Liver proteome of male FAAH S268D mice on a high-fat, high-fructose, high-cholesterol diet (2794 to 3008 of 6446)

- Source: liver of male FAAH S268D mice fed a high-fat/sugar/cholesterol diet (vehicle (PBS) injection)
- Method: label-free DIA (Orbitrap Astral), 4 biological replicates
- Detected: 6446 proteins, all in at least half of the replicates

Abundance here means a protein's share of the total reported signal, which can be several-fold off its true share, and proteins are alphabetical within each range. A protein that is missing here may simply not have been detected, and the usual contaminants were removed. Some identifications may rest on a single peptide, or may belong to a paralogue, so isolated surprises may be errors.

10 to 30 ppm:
- ATP-binding cassette sub-family F member 2 (Abcf2)
- Phospholipase ABHD3 (Abhd3)
- Acyl-coenzyme A thioesterase 11 (Acot11)
- Long-chain-fatty-acid--CoA ligase 6 (Acsl6)
- Acylphosphatase-1 (Acyp1)
- Adenosine deaminase (Ada)
- Alpha-adducin (Add1)
- 2-aminoethanethiol dioxygenase (Ado)
- Arf-GAP domain and FG repeat-containing protein 2 (Agfg2)
- aldose reductase (Akr1b10)
- RAC-beta serine/threonine-protein kinase (Akt2)
- AP-3 complex subunit mu-1 (Ap3m1)
- ADP-ribosylation factor 2 (Arf2)
- ADP-ribosylation factor GTPase-activating protein 1 (Arfgap1)
- Armadillo repeat-containing protein 10 (Armc10)
- V-type proton ATPase 116 kDa subunit a 1 (Atp6v0a1)
- Transcriptional regulator ATRX (Atrx)
- BRCA2 and CDKN1A-interacting protein (Bccip)
- BET1 homolog (Bet1)
- Myc box-dependent-interacting protein 1 (Bin1)
- C4b-binding protein (C4bpa)
- Calcium-binding protein 39 (Cab39)
- Calcium/calmodulin-dependent protein kinase type II subunit delta (Camk2d)
- Caspase-6 (Casp6)
- Cell cycle and apoptosis regulator protein 2 (Ccar2)
- Mitochondrial potassium channel (Ccdc51)
- G1/S-specific cyclin-E2 (Ccne2)
- Sialomucin core protein 24 (Cd164)
- Leukocyte surface antigen CD47 (Cd47)
- CDP-diacylglycerol--inositol 3-phosphatidyltransferase (Cdipt)
- Putative glutathione-specific gamma-glutamylcyclotransferase 2 (Chac2)
- Charged multivesicular body protein 1a (Chmp1a)
- COX assembly mitochondrial protein 2 homolog (Cmc2)
- Col4a5
- Cullin-3 (Cul3)
- Cytochrome P450, family 4, subfamily a, polypeptide 29 (Cyp4a29)
- Dynactin subunit 3 (Dctn3)
- DENN domain-containing protein 10 (Dennd10)
- DnaJ homolog subfamily B member 1 (Dnajb1)
- DnaJ homolog subfamily B member 4 (Dnajb4)
- DnaJ homolog subfamily B member 6 (Dnajb6)
- DnaJ homolog subfamily C member 25 (Dnajc25)
- DnaJ (Hsp40) homolog, subfamily C, member 5 gamma (Dnajc5g)
- Protein dpy-30 homolog (Dpy30)
- Dihydropyrimidinase-related protein 3 (Dpysl3)
- Protein Dr1 (Dr1)
- Thymidylate kinase (Dtymk)
- Dual specificity protein phosphatase 23 (Dusp23)
- Cytoplasmic dynein 1 light intermediate chain 2 (Dync1li2)
- Enhancer of mRNA-decapping protein 4 (Edc4)
- Translation initiation factor eIF2B subunit beta (Eif2b2)
- Eukaryotic translation initiation factor 4E-binding protein 2 (Eif4ebp2)
- Endoglin (Eng)
- Ectonucleotide pyrophosphatase/phosphodiesterase family member 3 (Enpp3)
- Alpha-endosulfine (Ensa)
- Ergosterol biosynthetic protein 28 homolog (Erg28)
- Coagulation factor XII (F12)
- Acyl-CoA 6-desaturase (Fads2)
- FAS-associated factor 1 (Faf1)
- Protein Noxp20 (Fam114a1)
- Protein FAM210B, mitochondrial (Fam210b)
- Protein flightless-1 homolog (Flii)
- N-acetylgalactosamine-6-sulfatase (Galns)
- Golgi-specific brefeldin A-resistance guanine nucleotide exchange factor 1 (Gbf1)
- Glutamine--fructose-6-phosphate aminotransferase [isomerizing] 1 (Gfpt1)
- GRB10-interacting GYF protein 2 (Gigyf2)
- Golgin subfamily A member 5 (Golga5)
- Golgin B1 (Golgb1)
- Golgi integral membrane protein 4 (Golim4)
- Golgi-associated PDZ and coiled-coil motif-containing protein (Gopc)
- Golgi SNAP receptor complex member 2 (Gosr2)
- Glycerophosphocholine phosphodiesterase GPCPD1 (Gpcpd1)
- Glutathione peroxidase 3 (Gpx3)
- G-rich sequence factor 1 (Grsf1)
- Glutathione S-transferase (Gstp3)
- General transcription factor II-I (Gtf2i)
- HCLS1-associated protein X-1 (Hax1)
- Beta-hexosaminidase subunit alpha (Hexa)
- Non-histone chromosomal protein HMG-17 (Hmgn2)
- Heme oxygenase 2 (Hmox2)
- Heterogeneous nuclear ribonucleoprotein L-like (Hnrnpll)
- Protein Hook homolog 3 (Hook3)
- Serine protease hepsin (Hpn)
- Heat shock 70 kDa protein 13 (Hspa13)
- 17S U2 SnRNP complex component HTATSF1 (Htatsf1)
- Immunoglobulin kappa chain variable 19-93 (Igkv19-93)
- Interleukin enhancer-binding factor 2 (Ilf2)
- Isochorismatase domain-containing protein 2B (Isoc2b)
- Tyrosine-protein kinase JAK1 (Jak1)
- BTB/POZ domain-containing protein KCTD12 (Kctd12)
- Ragulator complex protein LAMTOR4 (Lamtor4)
- Ragulator complex protein LAMTOR5 (Lamtor5)
- Delta(14)-sterol reductase LBR (Lbr)
- Galectin-8 (Lgals8)
- Endoplasmic reticulum junction formation protein lunapark (Lnpk)
- Protein LSM12 (Lsm12)
- Lysozyme C-2 (Lyz2)
- Protein LZIC (Lzic)
- Microtubule-actin cross-linking factor 1, isoforms 1/2/3/4 (Macf1)
- Dual specificity mitogen-activated protein kinase kinase 4 (Map2k4)
- Dual specificity mitogen-activated protein kinase kinase 6 (Map2k6)
- Mitogen-activated protein kinase 14 (Mapk14)
- MARCKS-related protein (Marcksl1)
- MAPK regulated corepressor interacting protein 2 (Mcrip2)
- MICOS complex subunit Mic10 (Micos10)
- ER membrane protein complex subunit 5 (Mmgt1)
- MOB kinase activator 1B (Mob1b)
- Molybdopterin synthase catalytic subunit (Mocs2)
- Mannose-6-phosphate isomerase (Mpi)
- Large ribosomal subunit protein uL22m (Mrpl22)
- Large ribosomal subunit protein bL27m (Mrpl27)
- Large ribosomal subunit protein mL55 (Mrpl55)
- Small ribosomal subunit protein uS17m (Mrps17)
- Small ribosomal subunit protein uS9m (Mrps9)
- Translation initiation factor IF-2, mitochondrial (Mtif2)
- Protein MTSS 1 (Mtss1)
- Microtubule-associated tumor suppressor 1 homolog (Mtus1)
- Unconventional myosin-XVI (Myo16)
- Asparaginyl-tRNA synthetase (Nars2)
- SH2/SH3 adapter protein Nck1 (Nck1)
- Nck-associated protein 5-like (Nckap5l)
- Nicastrin (Ncstn)
- Nectin-2 (Nectin2)
- Nuclear factor 1 B-type (Nfib)
- Peptide-N(4)-(N-acetyl-beta-glucosaminyl)asparagine amidase (Ngly1)
- Nucleolar protein 16 (Nop16)
- Bis(5'-nucleosyl)-tetraphosphatase [asymmetrical] (Nudt2)
- Nuclear pore complex protein Nup214 (Nup214)
- Nuclear pore complex protein Nup50 (Nup50)
- Nuclear pore glycoprotein p62 (Nup62)
- Protein odr-4 homolog (Odr4)
- tRNA N6-adenosine threonylcarbamoyltransferase (Osgep)
- Polyadenylate-binding protein-interacting protein 1 (Paip1)
- Proliferating cell nuclear antigen (Pcna)
- 2',5'-phosphodiesterase 12 (Pde12)
- ATP-dependent 6-phosphofructokinase, muscle type (Pfkm)
- Serine/threonine-protein phosphatase PGAM5, mitochondrial (Pgam5)
- Phosphopentomutase (Pgm2)
- Bifunctional polynucleotide phosphatase/kinase (Pnkp)
- DNA-directed RNA polymerase II subunit RPB2 (Polr2b)
- Amidophosphoribosyltransferase (Ppat)
- Peptidyl-prolyl cis-trans isomerase-like 1 (Ppil1)
- Protein phosphatase inhibitor 2 (Ppp1r2)
- Serine/threonine-protein phosphatase 2A 55 kDa regulatory subunit B alpha isoform (Ppp2r2a)
- Exopolyphosphatase PRUNE1 (Prune1)
- Prostamide/prostaglandin F synthase (Prxl2b)
- Prostaglandin G/H synthase 1 (Ptgs1)
- Guanine nucleotide exchange factor MSS4 (Rabif)
- mRNA export factor (Rae1)
- Rap1 GTPase-GDP dissociation stimulator 1 (Rap1gds1)
- Cis-retinol/androgen dehydrogenase type 3 (Rdh9)
- Receptor expression-enhancing protein 3 (Reep3)
- Reticulophagy regulator 3 (Retreg3)
- Ring finger protein 113A2 (Rnf113a2)
- E3 ubiquitin-protein ligase RNF114 (Rnf114)
- RNA-binding protein with serine-rich domain 1 (Rnps1)
- Reactive oxygen species modulator 1 (Romo1)
- Ribosomal protein S6 kinase alpha-1 (Rps6ka1)
- SUMO-activating enzyme subunit 1 (Sae1)
- Store-operated calcium entry-associated regulatory factor (Saraf)
- Secretory carrier-associated membrane protein 1 (Scamp1)
- Secretory carrier-associated membrane protein 4 (Scamp4)
- Protein scribble homolog (Scrib)
- Septin-11 (Septin11)
- Corticosteroid-binding globulin (Serpina6)
- Leukocyte elastase inhibitor (Serpinb9)
- Endophilin-A2 (Sh3gl1)
- Solute carrier family 25 member 16 (Slc25a16)
- Solute carrier family 2, facilitated glucose transporter member 9 (Slc2a9)
- Metal cation symporter ZIP14 (Slc39a14)
- Sodium- and chloride-dependent betaine transporter (Slc6a12)
- Stromal membrane-associated protein 2 (Smap2)
- SWI/SNF-related matrix-associated actin-dependent regulator of chromatin subfamily A member 5 (Smarca5)
- WD40 repeat-containing protein SMU1 (Smu1)
- U5 small nuclear ribonucleoprotein 40 kDa protein (Snrnp40)
- Extracellular superoxide dismutase [Cu-Zn] (Sod3)
- Signal recognition particle 19 kDa protein (Srp19)
- Serine/arginine repetitive matrix protein 1 (Srrm1)
- Serine and arginine-rich splicing factor 11 (Srsf11)
- FACT complex subunit SSRP1 (Ssrp1)
- FACT complex subunit SPT16 (Supt16h)
- ATP-dependent RNA helicase SUPV3L1, mitochondrial (Supv3l1)
- Synaptophysin-like protein 1 (Sypl1)
- Transmembrane anterior posterior transformation protein 1 (Tapt1)
- Ribosome quality control complex subunit TCF25 (Tcf25)
- Trans-Golgi network integral membrane protein 1 (Tgoln1)
- Protein THEMIS (Themis)
- THO complex subunit 2 (Thoc2)
- Thimet oligopeptidase (Thop1)
- Mitochondrial import inner membrane translocase subunit Tim22 (Timm22)
- Transmembrane protein 254 (Tmem254)
- Dolichyl-diphosphooligosaccharide--protein glycosyltransferase subunit TMEM258 (Tmem258)
- E3 ubiquitin-protein ligase TRIP12 (Trip12)
- Telomerase RNA component interacting RNase (Trir)
- Tetraspanin-31 (Tspan31)
- Pre-rRNA-processing protein TSR2 homolog (Tsr2)
- Thiosulfate sulfurtransferase/rhodanese-like domain-containing protein 3 (Tstd3)
- Alpha-taxilin (Txlna)
- Splicing factor U2AF 35 kDa subunit (U2af1)
- NEDD8-activating enzyme E1 catalytic subunit (Uba3)
- Ubiquitin-conjugating enzyme E2 B (Ube2b)
- Ubiquitin-conjugating enzyme E2 G2 (Ube2g2)
- Uridine-cytidine kinase 1 (Uck1)
- UDP-glucuronosyltransferase 1A6 (Ugt1a6)
- Vesicle transport protein USE1 (Use1)
- Ubiquitin carboxyl-terminal hydrolase 47 (Usp47)
- Vesicle-associated membrane protein 5 (Vamp5)
- Deubiquitinating protein VCPIP1 (Vcpip1)
- Vimentin-type intermediate filament-associated coiled-coil protein (Vmac)
- Intermembrane lipid transfer protein VPS13C (Vps13c)
- WASH complex subunit 2 (Washc2)
- Transcriptional coactivator YAP1 (Yap1)
- Protein YIPF4 (Yipf4)
- AN1-type zinc finger protein 6 (Zfand6)
- Zinc finger protein ZPR1 (Zpr1)